tRNA-uridine aminocarboxypropyltransferase (tapT), Escherichia coli

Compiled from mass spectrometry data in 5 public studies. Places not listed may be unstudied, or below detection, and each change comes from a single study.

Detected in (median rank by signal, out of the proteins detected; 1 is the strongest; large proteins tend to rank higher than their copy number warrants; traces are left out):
cultured cells [#1700 of 2700 (2 studies, 1600 to 1900)]
cultured cells (Escherichia coli with Escherichia virus T7) [#1800 of 2700 (1 study)]

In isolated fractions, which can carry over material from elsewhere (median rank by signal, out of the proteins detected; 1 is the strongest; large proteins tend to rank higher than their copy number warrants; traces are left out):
cultured cells, membrane vesicles, gradient fraction 11 [#470 of 1900 (1 study)]

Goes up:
nitroxoline-resistant mutant M7 vs wild type — Escherichia coli ATCC 25922 grown to early stationary phase in Mueller-Hinton broth — 1.5-fold (n=4)